**Rhodobacter capsulatus gcvT1 (glycine cleavage T protein) [[gene=gcvT1]]**

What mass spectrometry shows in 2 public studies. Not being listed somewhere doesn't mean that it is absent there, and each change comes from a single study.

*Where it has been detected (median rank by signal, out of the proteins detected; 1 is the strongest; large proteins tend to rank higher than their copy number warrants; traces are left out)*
- cultured cells: #450 of 1300 (2 studies, 300 to 600)

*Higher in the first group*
- Rhodobacter capsulatus cells grown phototrophically in RCV minimal medium with serine | nifA1 nifA2 double deletion vs wild type, no molybdate | 2.1-fold (n=3)
- Rhodobacter capsulatus cells grown phototrophically in RCV minimal medium with serine | nifA1 nifA2 double deletion vs wild type, with 10 µM molybdate | 2.4-fold (n=3)